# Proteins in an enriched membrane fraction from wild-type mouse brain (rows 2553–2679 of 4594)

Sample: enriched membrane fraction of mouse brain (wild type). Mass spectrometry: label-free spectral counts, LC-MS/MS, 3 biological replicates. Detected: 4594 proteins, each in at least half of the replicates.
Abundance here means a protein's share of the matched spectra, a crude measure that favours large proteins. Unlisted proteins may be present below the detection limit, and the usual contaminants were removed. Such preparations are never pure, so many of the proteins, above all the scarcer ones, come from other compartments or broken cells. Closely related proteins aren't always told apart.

{"Rank": 2553, "Gene": "Smpd2", "Description": "Sphingomyelin phosphodiesterase 2", "Amount (ppm)": 78, "Seen in": "3/3", "Usual location": "cell membrane"}
{"Rank": 2554, "Gene": "Erap1", "Description": "Endoplasmic reticulum aminopeptidase 1", "Amount (ppm)": 78, "Seen in": "3/3", "Usual location": "endoplasmic reticulum"}
{"Rank": 2555, "Gene": "Clcn7", "Description": "H(+)/Cl(-) exchange transporter 7", "Amount (ppm)": 78, "Seen in": "3/3", "Usual location": "lysosome"}
{"Rank": 2556, "Gene": "Elmod2", "Description": "ELMO domain-containing protein 2", "Amount (ppm)": 78, "Seen in": "3/3", "Usual location": ""}
{"Rank": 2557, "Gene": "Sgtb", "Description": "Small glutamine-rich tetratricopeptide repeat-containing protein beta", "Amount (ppm)": 78, "Seen in": "3/3", "Usual location": ""}
{"Rank": 2558, "Gene": "Gapvd1", "Description": "GTPase-activating protein and VPS9 domain-containing protein 1", "Amount (ppm)": 78, "Seen in": "3/3", "Usual location": "membrane and endosome"}
{"Rank": 2559, "Gene": "Yif1b", "Description": "Protein YIF1B", "Amount (ppm)": 78, "Seen in": "3/3", "Usual location": "endoplasmic reticulum and Golgi"}
{"Rank": 2560, "Gene": "Mrps22", "Description": "Small ribosomal subunit protein mS22", "Amount (ppm)": 78, "Seen in": "3/3", "Usual location": "mitochondrion"}
{"Rank": 2561, "Gene": "Tiprl", "Description": "TIP41-like protein", "Amount (ppm)": 78, "Seen in": "3/3", "Usual location": "cytoplasm"}
{"Rank": 2562, "Gene": "Eif3i", "Description": "Eukaryotic translation initiation factor 3 subunit I", "Amount (ppm)": 78, "Seen in": "3/3", "Usual location": "cytoplasm"}
{"Rank": 2563, "Gene": "Kcna6", "Description": "Potassium voltage-gated channel subfamily A member 6", "Amount (ppm)": 78, "Seen in": "3/3", "Usual location": "cell membrane"}
{"Rank": 2564, "Gene": "Smpdl3b", "Description": "Acid sphingomyelinase-like phosphodiesterase 3b", "Amount (ppm)": 78, "Seen in": "3/3", "Usual location": "secreted and cell membrane"}
{"Rank": 2565, "Gene": "Camsap1", "Description": "Calmodulin-regulated spectrin-associated protein 1", "Amount (ppm)": 78, "Seen in": "3/3", "Usual location": "cytoplasm and cytoskeleton"}
{"Rank": 2566, "Gene": "Tmem135", "Description": "Transmembrane protein 135", "Amount (ppm)": 78, "Seen in": "3/3", "Usual location": "mitochondrion and peroxisome"}
{"Rank": 2567, "Gene": "Ranbp1", "Description": "Ran-specific GTPase-activating protein", "Amount (ppm)": 78, "Seen in": "3/3", "Usual location": ""}
{"Rank": 2568, "Gene": "HPCA", "Description": "Neuron-specific calcium-binding protein hippocalcin", "Amount (ppm)": 78, "Seen in": "3/3", "Usual location": "cytoplasm and cytosol"}
{"Rank": 2569, "Gene": "Tbcd", "Description": "Tubulin-specific chaperone D", "Amount (ppm)": 78, "Seen in": "3/3", "Usual location": "cell junction and tight junction"}
{"Rank": 2570, "Gene": "Gng7", "Description": "Guanine nucleotide-binding protein G(I)/G(S)/G(O) subunit gamma-7", "Amount (ppm)": 78, "Seen in": "3/3", "Usual location": "cell membrane"}
{"Rank": 2571, "Gene": "Nat8l", "Description": "N-acetylaspartate synthetase", "Amount (ppm)": 74, "Seen in": "3/3", "Usual location": "cytoplasm and microsome membrane"}
{"Rank": 2572, "Gene": "Gcat", "Description": "2-amino-3-ketobutyrate coenzyme A ligase, mitochondrial", "Amount (ppm)": 74, "Seen in": "3/3", "Usual location": "mitochondrion and nucleus"}
{"Rank": 2573, "Gene": "Mrps30", "Description": "Large ribosomal subunit protein mL65", "Amount (ppm)": 74, "Seen in": "3/3", "Usual location": "mitochondrion"}
{"Rank": 2574, "Gene": "Washc5", "Description": "WASH complex subunit 5", "Amount (ppm)": 74, "Seen in": "3/3", "Usual location": "cytoplasm and cytosol"}
{"Rank": 2575, "Gene": "Lzts3", "Description": "Leucine zipper putative tumor suppressor 3", "Amount (ppm)": 74, "Seen in": "3/3", "Usual location": "synapse and postsynaptic density"}
{"Rank": 2576, "Gene": "Aplp1", "Description": "Amyloid beta precursor like protein 1", "Amount (ppm)": 74, "Seen in": "3/3", "Usual location": "cell membrane and cytoplasm"}
{"Rank": 2577, "Gene": "Inpp5j", "Description": "Phosphatidylinositol 4,5-bisphosphate 5-phosphatase A", "Amount (ppm)": 74, "Seen in": "3/3", "Usual location": "cytoplasm"}
{"Rank": 2578, "Gene": "Abhd11", "Description": "sn-1-specific diacylglycerol lipase ABHD11", "Amount (ppm)": 74, "Seen in": "3/3", "Usual location": "mitochondrion"}
{"Rank": 2579, "Gene": "Prmt1", "Description": "Protein arginine N-methyltransferase 1", "Amount (ppm)": 74, "Seen in": "3/3", "Usual location": "nucleus and nucleoplasm"}
{"Rank": 2580, "Gene": "Tmem63c", "Description": "Osmosensitive cation channel TMEM63C", "Amount (ppm)": 74, "Seen in": "3/3", "Usual location": "endoplasmic reticulum and cell membrane"}
{"Rank": 2581, "Gene": "Mospd2", "Description": "Motile sperm domain-containing protein 2", "Amount (ppm)": 74, "Seen in": "3/3", "Usual location": "endoplasmic reticulum"}
{"Rank": 2582, "Gene": "Selenbp1", "Description": "Methanethiol oxidase", "Amount (ppm)": 74, "Seen in": "3/3", "Usual location": "nucleus and cytoplasm"}
{"Rank": 2583, "Gene": "Enpp1", "Description": "Ectonucleotide pyrophosphatase/phosphodiesterase family member 1", "Amount (ppm)": 74, "Seen in": "3/3", "Usual location": "cell membrane and basolateral cell membrane"}
{"Rank": 2584, "Gene": "Atp6v1g1", "Description": "V-type proton ATPase subunit G 1", "Amount (ppm)": 74, "Seen in": "3/3", "Usual location": "apical cell membrane"}
{"Rank": 2585, "Gene": "Tmem214", "Description": "Transmembrane protein 214", "Amount (ppm)": 74, "Seen in": "3/3", "Usual location": "endoplasmic reticulum"}
{"Rank": 2586, "Gene": "Edil3", "Description": "EGF-like repeat and discoidin I-like domain-containing protein 3", "Amount (ppm)": 74, "Seen in": "3/3", "Usual location": "secreted"}
{"Rank": 2587, "Gene": "EML5", "Description": "Echinoderm microtubule-associated protein-like 5", "Amount (ppm)": 74, "Seen in": "3/3", "Usual location": "cytoplasm and cytoskeleton"}
{"Rank": 2588, "Gene": "Mars2", "Description": "Methionine--tRNA ligase, mitochondrial", "Amount (ppm)": 74, "Seen in": "3/3", "Usual location": "mitochondrion"}
{"Rank": 2589, "Gene": "Pgm3", "Description": "Phosphoacetylglucosamine mutase", "Amount (ppm)": 74, "Seen in": "3/3", "Usual location": ""}
{"Rank": 2590, "Gene": "Nrn1", "Description": "Neuritin", "Amount (ppm)": 74, "Seen in": "3/3", "Usual location": "cell membrane and synapse"}
{"Rank": 2591, "Gene": "Mrgprf", "Description": "Mas-related G-protein coupled receptor member F", "Amount (ppm)": 74, "Seen in": "3/3", "Usual location": "cell membrane"}
{"Rank": 2592, "Gene": "Uchl5", "Description": "Ubiquitin carboxyl-terminal hydrolase isozyme L5", "Amount (ppm)": 74, "Seen in": "3/3", "Usual location": "cytoplasm and nucleus"}
{"Rank": 2593, "Gene": "Tbc1d17", "Description": "TBC1 domain family member 17", "Amount (ppm)": 74, "Seen in": "3/3", "Usual location": "cytoplasmic vesicle and autophagosome"}
{"Rank": 2594, "Gene": "Plpp1", "Description": "Phospholipid phosphatase 1", "Amount (ppm)": 74, "Seen in": "3/3", "Usual location": "cell membrane and apical cell membrane"}
{"Rank": 2595, "Gene": "Acsl5", "Description": "Long-chain-fatty-acid--CoA ligase 5", "Amount (ppm)": 74, "Seen in": "3/3", "Usual location": "mitochondrion and endoplasmic reticulum"}
{"Rank": 2596, "Gene": "Tmem245", "Description": "Transmembrane protein 245", "Amount (ppm)": 74, "Seen in": "3/3", "Usual location": "membrane"}
{"Rank": 2597, "Gene": "Phaf1", "Description": "Phagosome assembly factor 1", "Amount (ppm)": 74, "Seen in": "3/3", "Usual location": "cytoplasm and preautophagosomal structure"}
{"Rank": 2598, "Gene": "Spast", "Description": "Spastin", "Amount (ppm)": 74, "Seen in": "3/3", "Usual location": "membrane and endoplasmic reticulum"}
{"Rank": 2599, "Gene": "Hax1", "Description": "HCLS1-associated protein X-1", "Amount (ppm)": 74, "Seen in": "3/3", "Usual location": "mitochondrion and endoplasmic reticulum"}
{"Rank": 2600, "Gene": "Lpcat1", "Description": "Lysophosphatidylcholine acyltransferase 1", "Amount (ppm)": 74, "Seen in": "3/3", "Usual location": "endoplasmic reticulum and Golgi"}
{"Rank": 2601, "Gene": "Gart", "Description": "Trifunctional purine biosynthetic protein adenosine-3", "Amount (ppm)": 74, "Seen in": "3/3", "Usual location": ""}
{"Rank": 2602, "Gene": "Sarm1", "Description": "NAD(+) hydrolase SARM1", "Amount (ppm)": 74, "Seen in": "3/3", "Usual location": "cytoplasm and cell projection"}
{"Rank": 2603, "Gene": "Actg1", "Description": "Actin, cytoplasmic 2", "Amount (ppm)": 74, "Seen in": "3/3", "Usual location": "cytoplasm and cytoskeleton"}
{"Rank": 2604, "Gene": "Asap2", "Description": "Arf-GAP with SH3 domain, ANK repeat and PH domain-containing protein 2", "Amount (ppm)": 74, "Seen in": "3/3", "Usual location": "cytoplasm and Golgi"}
{"Rank": 2605, "Gene": "Vps37b", "Description": "Vacuolar protein sorting-associated protein 37B", "Amount (ppm)": 74, "Seen in": "3/3", "Usual location": "late endosome membrane"}
{"Rank": 2606, "Gene": "Mest", "Description": "Mesoderm-specific transcript protein", "Amount (ppm)": 74, "Seen in": "3/3", "Usual location": "endoplasmic reticulum"}
{"Rank": 2607, "Gene": "Sidt1", "Description": "SID1 transmembrane family member 1", "Amount (ppm)": 74, "Seen in": "3/3", "Usual location": "membrane"}
{"Rank": 2608, "Gene": "Spryd7", "Description": "SPRY domain-containing protein 7", "Amount (ppm)": 74, "Seen in": "3/3", "Usual location": ""}
{"Rank": 2609, "Gene": "Lztfl1", "Description": "Leucine zipper transcription factor-like protein 1", "Amount (ppm)": 74, "Seen in": "3/3", "Usual location": "cytoplasm"}
{"Rank": 2610, "Gene": "Smap2", "Description": "Stromal membrane-associated protein 2", "Amount (ppm)": 74, "Seen in": "3/3", "Usual location": "cytoplasm"}
{"Rank": 2611, "Gene": "Ipo9", "Description": "Importin-9", "Amount (ppm)": 74, "Seen in": "3/3", "Usual location": "cytoplasm and nucleus"}
{"Rank": 2612, "Gene": "Nacad", "Description": "NAC-alpha domain-containing protein 1", "Amount (ppm)": 74, "Seen in": "3/3", "Usual location": "cytoplasm and nucleus"}
{"Rank": 2613, "Gene": "Stum", "Description": "Protein stum homolog", "Amount (ppm)": 74, "Seen in": "3/3", "Usual location": "membrane"}
{"Rank": 2614, "Gene": "Timm9", "Description": "Mitochondrial import inner membrane translocase subunit Tim9", "Amount (ppm)": 74, "Seen in": "3/3", "Usual location": "mitochondrion"}
{"Rank": 2615, "Gene": "Dner", "Description": "Delta and Notch-like epidermal growth factor-related receptor", "Amount (ppm)": 74, "Seen in": "3/3", "Usual location": "cell membrane"}
{"Rank": 2616, "Gene": "Fah", "Description": "Fumarylacetoacetase", "Amount (ppm)": 74, "Seen in": "3/3", "Usual location": ""}
{"Rank": 2617, "Gene": "Rars2", "Description": "Probable arginine--tRNA ligase, mitochondrial", "Amount (ppm)": 74, "Seen in": "3/3", "Usual location": "mitochondrion"}
{"Rank": 2618, "Gene": "Unc80", "Description": "Protein unc-80 homolog", "Amount (ppm)": 74, "Seen in": "3/3", "Usual location": "cell membrane and cell projection"}
{"Rank": 2619, "Gene": "Sh3gl3", "Description": "Endophilin-A3", "Amount (ppm)": 74, "Seen in": "3/3", "Usual location": "cytoplasm and early endosome membrane"}
{"Rank": 2620, "Gene": "LYPLA2", "Description": "Acyl-protein thioesterase 2", "Amount (ppm)": 74, "Seen in": "3/3", "Usual location": "cytoplasm"}
{"Rank": 2621, "Gene": "Eif3f", "Description": "Eukaryotic translation initiation factor 3 subunit F", "Amount (ppm)": 74, "Seen in": "3/3", "Usual location": "cytoplasm"}
{"Rank": 2622, "Gene": "Gjc2", "Description": "Gap junction gamma-2 protein", "Amount (ppm)": 74, "Seen in": "3/3", "Usual location": "cell membrane and cell junction"}
{"Rank": 2623, "Gene": "Ckmt2", "Description": "Creatine kinase S-type, mitochondrial", "Amount (ppm)": 74, "Seen in": "3/3", "Usual location": "mitochondrion"}
{"Rank": 2624, "Gene": "Ethe1", "Description": "Persulfide dioxygenase ETHE1, mitochondrial", "Amount (ppm)": 74, "Seen in": "3/3", "Usual location": "cytoplasm and nucleus"}
{"Rank": 2625, "Gene": "Get3", "Description": "ATPase GET3", "Amount (ppm)": 74, "Seen in": "3/3", "Usual location": "cytoplasm and endoplasmic reticulum"}
{"Rank": 2626, "Gene": "DAD1", "Description": "Dolichyl-diphosphooligosaccharide--protein glycosyltransferase subunit DAD1", "Amount (ppm)": 74, "Seen in": "3/3", "Usual location": "endoplasmic reticulum"}
{"Rank": 2627, "Gene": "Pex16", "Description": "Peroxisomal membrane protein PEX16", "Amount (ppm)": 74, "Seen in": "3/3", "Usual location": "peroxisome"}
{"Rank": 2628, "Gene": "Slc25a44", "Description": "Solute carrier family 25 member 44", "Amount (ppm)": 74, "Seen in": "3/3", "Usual location": "mitochondrion"}
{"Rank": 2629, "Gene": "Sdc3", "Description": "Syndecan-3", "Amount (ppm)": 74, "Seen in": "3/3", "Usual location": "cell membrane"}
{"Rank": 2630, "Gene": "Trappc12", "Description": "Trafficking protein particle complex subunit 12", "Amount (ppm)": 74, "Seen in": "3/3", "Usual location": "endoplasmic reticulum and nucleus"}
{"Rank": 2631, "Gene": "Poglut1", "Description": "Protein O-glucosyltransferase 1", "Amount (ppm)": 74, "Seen in": "3/3", "Usual location": "endoplasmic reticulum"}
{"Rank": 2632, "Gene": "Elfn1", "Description": "Protein ELFN1", "Amount (ppm)": 74, "Seen in": "3/3", "Usual location": "membrane and cell projection"}
{"Rank": 2633, "Gene": "Rabgap1", "Description": "Rab GTPase-activating protein 1", "Amount (ppm)": 74, "Seen in": "3/3", "Usual location": "cytoplasm and cytosol"}
{"Rank": 2634, "Gene": "Tspyl4", "Description": "Testis-specific Y-encoded-like protein 4", "Amount (ppm)": 74, "Seen in": "3/3", "Usual location": ""}
{"Rank": 2635, "Gene": "Vps35l", "Description": "VPS35 endosomal protein-sorting factor-like", "Amount (ppm)": 74, "Seen in": "3/3", "Usual location": "membrane and endosome"}
{"Rank": 2636, "Gene": "Plscr3", "Description": "Phospholipid scramblase 3", "Amount (ppm)": 74, "Seen in": "3/3", "Usual location": "mitochondrion and nucleus"}
{"Rank": 2637, "Gene": "Shoc2", "Description": "Leucine-rich repeat protein SHOC-2", "Amount (ppm)": 74, "Seen in": "3/3", "Usual location": "cytoplasm and nucleus"}
{"Rank": 2638, "Gene": "Dhx36", "Description": "ATP-dependent DNA/RNA helicase DHX36", "Amount (ppm)": 74, "Seen in": "3/3", "Usual location": "nucleus and cytoplasm"}
{"Rank": 2639, "Gene": "Rptor", "Description": "Regulatory-associated protein of mTOR", "Amount (ppm)": 74, "Seen in": "3/3", "Usual location": "cytoplasm and lysosome"}
{"Rank": 2640, "Gene": "Sipa1l2", "Description": "Signal-induced proliferation-associated 1-like protein 2", "Amount (ppm)": 74, "Seen in": "3/3", "Usual location": ""}
{"Rank": 2641, "Gene": "Tmem126a", "Description": "Transmembrane protein 126A", "Amount (ppm)": 74, "Seen in": "3/3", "Usual location": "mitochondrion"}
{"Rank": 2642, "Gene": "Tmem109", "Description": "Voltage-gated monoatomic cation channel TMEM109", "Amount (ppm)": 74, "Seen in": "3/3", "Usual location": "nucleus and endoplasmic reticulum"}
{"Rank": 2643, "Gene": "Igsf9b", "Description": "Protein turtle homolog B", "Amount (ppm)": 74, "Seen in": "3/3", "Usual location": "cell membrane and postsynaptic cell membrane"}
{"Rank": 2644, "Gene": "Eps8", "Description": "Epidermal growth factor receptor kinase substrate 8", "Amount (ppm)": 74, "Seen in": "3/3", "Usual location": "cytoplasm and cell cortex"}
{"Rank": 2645, "Gene": "PPP2R5B", "Description": "Serine/threonine-protein phosphatase 2A 56 kDa regulatory subunit beta isoform", "Amount (ppm)": 74, "Seen in": "3/3", "Usual location": "cytoplasm"}
{"Rank": 2646, "Gene": "Cyth1", "Description": "Cytohesin-1", "Amount (ppm)": 74, "Seen in": "3/3", "Usual location": "cell membrane and cytoplasm"}
{"Rank": 2647, "Gene": "Crocc", "Description": "Rootletin", "Amount (ppm)": 74, "Seen in": "3/3", "Usual location": "cytoplasm and cytoskeleton"}
{"Rank": 2648, "Gene": "Psd2", "Description": "PH and SEC7 domain-containing protein 2", "Amount (ppm)": 74, "Seen in": "3/3", "Usual location": "cell membrane and cell projection"}
{"Rank": 2649, "Gene": "Spata2l", "Description": "Spermatogenesis-associated protein 2-like protein", "Amount (ppm)": 74, "Seen in": "3/3", "Usual location": ""}
{"Rank": 2650, "Gene": "Tmcc1", "Description": "Transmembrane and coiled-coil domains protein 1", "Amount (ppm)": 74, "Seen in": "3/3", "Usual location": "endoplasmic reticulum"}
{"Rank": 2651, "Gene": "Ccsap", "Description": "Centriole, cilia and spindle-associated protein", "Amount (ppm)": 74, "Seen in": "3/3", "Usual location": "cytoplasm and cytoskeleton"}
{"Rank": 2652, "Gene": "Slc25a35", "Description": "Solute carrier family 25 member 35", "Amount (ppm)": 74, "Seen in": "3/3", "Usual location": "mitochondrion"}
{"Rank": 2653, "Gene": "Chmp1a", "Description": "Charged multivesicular body protein 1a", "Amount (ppm)": 74, "Seen in": "3/3", "Usual location": "cytoplasm and endosome membrane"}
{"Rank": 2654, "Gene": "Csmd3", "Description": "CUB and sushi domain-containing protein 3", "Amount (ppm)": 74, "Seen in": "3/3", "Usual location": "cell membrane"}
{"Rank": 2655, "Gene": "Rhof", "Description": "Rho-related GTP-binding protein RhoF", "Amount (ppm)": 74, "Seen in": "3/3", "Usual location": "cell membrane and cytoplasm"}
{"Rank": 2656, "Gene": "ACAP2", "Description": "Arf-GAP with coiled-coil, ANK repeat and PH domain-containing protein 2", "Amount (ppm)": 74, "Seen in": "3/3", "Usual location": "cell membrane and endosome membrane"}
{"Rank": 2657, "Gene": "Rab8a", "Description": "Ras-related protein Rab-8A", "Amount (ppm)": 74, "Seen in": "3/3", "Usual location": "cell membrane and Golgi"}
{"Rank": 2658, "Gene": "Ppa1", "Description": "Inorganic pyrophosphatase", "Amount (ppm)": 74, "Seen in": "3/3", "Usual location": "cytoplasm"}
{"Rank": 2659, "Gene": "Copb2", "Description": "Coatomer subunit beta'", "Amount (ppm)": 73, "Seen in": "2/3", "Usual location": "cytoplasm and cytosol"}
{"Rank": 2660, "Gene": "Clta", "Description": "Clathrin light chain A", "Amount (ppm)": 73, "Seen in": "2/3", "Usual location": "cytoplasmic vesicle membrane and membrane"}
{"Rank": 2661, "Gene": "Spock2", "Description": "Testican-2", "Amount (ppm)": 70, "Seen in": "3/3", "Usual location": "secreted and extracellular space"}
{"Rank": 2662, "Gene": "Tfam", "Description": "Transcription factor A, mitochondrial", "Amount (ppm)": 70, "Seen in": "3/3", "Usual location": "mitochondrion and nucleus"}
{"Rank": 2663, "Gene": "Slc27a2", "Description": "Long-chain fatty acid transport protein 2", "Amount (ppm)": 70, "Seen in": "3/3", "Usual location": "endoplasmic reticulum and peroxisome"}
{"Rank": 2664, "Gene": "Coq5", "Description": "2-methoxy-6-polyprenyl-1,4-benzoquinol methylase, mitochondrial", "Amount (ppm)": 70, "Seen in": "3/3", "Usual location": "mitochondrion"}
{"Rank": 2665, "Gene": "Mark4", "Description": "MAP/microtubule affinity-regulating kinase 4", "Amount (ppm)": 70, "Seen in": "3/3", "Usual location": "cytoplasm and cytoskeleton"}
{"Rank": 2666, "Gene": "Tp53i11", "Description": "Tumor protein p53-inducible protein 11", "Amount (ppm)": 70, "Seen in": "3/3", "Usual location": "membrane"}
{"Rank": 2667, "Gene": "Alad", "Description": "Delta-aminolevulinic acid dehydratase", "Amount (ppm)": 70, "Seen in": "3/3", "Usual location": "cytoplasm and cytosol"}
{"Rank": 2668, "Gene": "Prrt1", "Description": "Proline-rich transmembrane protein 1", "Amount (ppm)": 70, "Seen in": "3/3", "Usual location": "cell membrane and synapse"}
{"Rank": 2669, "Gene": "Ca14", "Description": "Carbonic anhydrase 14", "Amount (ppm)": 70, "Seen in": "3/3", "Usual location": "membrane"}
{"Rank": 2670, "Gene": "Mrps2", "Description": "Small ribosomal subunit protein uS2m", "Amount (ppm)": 70, "Seen in": "3/3", "Usual location": "mitochondrion"}
{"Rank": 2671, "Gene": "Slc25a32", "Description": "Solute carrier family 25 member 32", "Amount (ppm)": 70, "Seen in": "3/3", "Usual location": "mitochondrion"}
{"Rank": 2672, "Gene": "Maip1", "Description": "m-AAA protease-interacting protein 1, mitochondrial", "Amount (ppm)": 70, "Seen in": "3/3", "Usual location": "mitochondrion"}
{"Rank": 2673, "Gene": "Acss1", "Description": "Acetyl-coenzyme A synthetase 2-like, mitochondrial", "Amount (ppm)": 70, "Seen in": "3/3", "Usual location": "mitochondrion"}
{"Rank": 2674, "Gene": "Slc13a3", "Description": "Na(+)/dicarboxylate cotransporter 3", "Amount (ppm)": 70, "Seen in": "3/3", "Usual location": "cell membrane"}
{"Rank": 2675, "Gene": "Shroom2", "Description": "Protein Shroom2", "Amount (ppm)": 70, "Seen in": "3/3", "Usual location": "apical cell membrane and cell junction"}
{"Rank": 2676, "Gene": "Bcar1", "Description": "Breast cancer anti-estrogen resistance protein 1", "Amount (ppm)": 70, "Seen in": "3/3", "Usual location": "cell junction and focal adhesion"}
{"Rank": 2677, "Gene": "Cdc42ep1", "Description": "Cdc42 effector protein 1", "Amount (ppm)": 70, "Seen in": "3/3", "Usual location": "endomembrane system and cytoplasm"}
{"Rank": 2678, "Gene": "VBP1", "Description": "Prefoldin subunit 3", "Amount (ppm)": 70, "Seen in": "3/3", "Usual location": "cytoplasm and nucleus"}
{"Rank": 2679, "Gene": "Adk", "Description": "Adenosine kinase", "Amount (ppm)": 70, "Seen in": "3/3", "Usual location": "nucleus and cytoplasm"}